# EIF4E – Eukaryotic translation initiation factor 4E, Felis catus [A0ABI8A062]

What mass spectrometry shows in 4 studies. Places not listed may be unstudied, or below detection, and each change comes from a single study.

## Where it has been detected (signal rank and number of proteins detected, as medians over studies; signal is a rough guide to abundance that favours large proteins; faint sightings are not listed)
* brain: no. 890 of 1300 (1 study)
* oocytes: no. 1400 of 3200 (1 study)
* skeletal muscle: no. 1200 of 2100 (1 study)
* renal medulla: no. 1300 of 2400 (1 study)
* renal cortex: no. 1500 of 2600 (1 study)